Chlorocebus sabaeus Hydroxysteroid 17-beta dehydrogenase 2 (HSD17B2) [A0A0D9S197]

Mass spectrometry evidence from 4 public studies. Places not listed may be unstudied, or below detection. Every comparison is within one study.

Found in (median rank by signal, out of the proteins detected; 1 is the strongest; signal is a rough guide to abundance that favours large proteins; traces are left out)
- Vero E6 cells (Chlorocebus sabaeus with Severe acute respiratory syndrome coronavirus 2): no. 1100 of 5300 (2 studies, 420 to 1800)
- Vero E6 cells: no. 1900 of 5100 (2 studies, 1800 to 1900)
- COS-7 cells: no. 3300 of 7900 (1 study)